== Sus scrofa TRAPPC10 (Trafficking protein particle complex subunit 10) ==

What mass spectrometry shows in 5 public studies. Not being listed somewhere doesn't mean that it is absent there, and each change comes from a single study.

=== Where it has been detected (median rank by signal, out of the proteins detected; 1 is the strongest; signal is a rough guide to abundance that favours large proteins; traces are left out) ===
cerebral cortex  #2000 of 4600 (1 study)
caudate nucleus  #2200 of 5100 (1 study)
pituitary gland  #2700 of 6400 (1 study)
anterior pituitary cells  #3400 of 6400 (1 study)
pancreatic ductal organoids  #4400 of 8300 (1 study)
endometrium  #3500 of 5100 (1 study)